Q7ZZK3 (Alpha-1,4 glucan phosphorylase), Gallus gallus

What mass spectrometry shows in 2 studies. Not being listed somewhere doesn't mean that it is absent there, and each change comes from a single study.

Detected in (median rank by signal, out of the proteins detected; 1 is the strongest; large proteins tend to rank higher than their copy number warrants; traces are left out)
  embryonic fibroblasts; no. 570 of 2300 (1 study)
  chondrogenic micromass culture; no. 2000 of 5900 (1 study)

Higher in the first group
  day 6 vs day 1 of chondrogenic culture [chondrogenic micromass cultures from chicken embryonic limb bud chondroprogenitor cells]: 1.5-fold (n=3)